Title: Pgam2 – Phosphoglycerate mutase 2, Rattus norvegicus

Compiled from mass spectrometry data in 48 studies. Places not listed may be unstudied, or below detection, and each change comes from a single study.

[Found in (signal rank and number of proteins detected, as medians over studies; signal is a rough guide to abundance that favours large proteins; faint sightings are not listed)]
skeletal muscle; rank 24 of 2600 (2 studies, 19 to 30)
muscle; rank 23 of 1400 (1 study)
gastrocnemius muscle; rank 13 of 400 (1 study)
tibialis anterior muscle; rank 19 of 640 (1 study)
plantaris muscle; rank 27 of 1100 (1 study)
PC12 cells; rank 110 of 3700 (2 studies, 89 to 120)
heart left ventricle; rank 110 of 3000 (6 studies, 81 to 130)
right ventricle; rank 140 of 3200 (2 studies, 75 to 200)
left ventricle; rank 180 of 5400 (1 study)
heart; rank 110 of 2100 (14 studies, middle half 82 to 130)
spermatids; rank 160 of 4200 (1 study)
left atrium; rank 190 of 5600 (1 study)
right atrium; rank 200 of 5700 (1 study)
heart ventricle; rank 130 of 2100 (1 study)
cochlea; rank 190 of 2000 (1 study)
spermatocytes; rank 380 of 4300 (1 study)
testis; rank 330 of 3000 (4 studies, 140 to 1200)
cerebrospinal fluid; rank 180 of 730 (2 studies, 81 to 280)
cardiomyocytes; rank 850 of 3500 (4 studies, 580 to 1700)
Sertoli cells; rank 960 of 4400 (1 study)
kidney; rank 1800 of 7300 (3 studies, 920 to 3000)
urine; rank 1300 of 1900 (1 study)
spinal cord; rank 2500 of 6200 (3 studies, 190 to 4400)
thymus; rank 2100 of 3800 (1 study)
brain; rank 2100 of 3500 (3 studies, 630 to 2700)

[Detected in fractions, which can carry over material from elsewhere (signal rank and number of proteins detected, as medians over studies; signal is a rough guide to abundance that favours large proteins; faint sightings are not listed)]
heart, mitochondria; rank 110 of 790 (1 study)
right ventricle, mitochondria; rank 210 of 2500 (1 study)

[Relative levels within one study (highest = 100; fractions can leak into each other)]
skeletal muscle 100, heart 19, testis 2, liver 1, down to lung 1
skeletal muscle 100, testis 3, lung 1, kidney 1

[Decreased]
Tbx18 transduction vs GFP transduction — neonatal rat ventricular myocytes in culture — 1.9x (n=5)

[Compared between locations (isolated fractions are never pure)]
brain vs liver — Rattus norvegicus — 2.7x higher (n=3)
cardiac fibroblasts vs cardiomyocytes — Rattus norvegicus — quantified only in cardiomyocytes (n=3)
kidney vs liver — Rattus norvegicus — 1.6x higher (n=3)
left atrium vs left ventricle — heart tissue of rats — 1.5x lower (n=3)
skeletal muscle vs liver, both fresh frozen — Rattus norvegicus — 720x higher (n=4)
skeletal muscle vs heart — Rattus norvegicus — 6.2x higher (n=8, technical repeats)
leg muscle vs kidney — Rattus norvegicus — 780x higher (n=4)
testis vs liver, both fresh frozen — Rattus norvegicus — 28x higher (n=4)
testis vs kidney — Rattus norvegicus — 20x higher (n=4)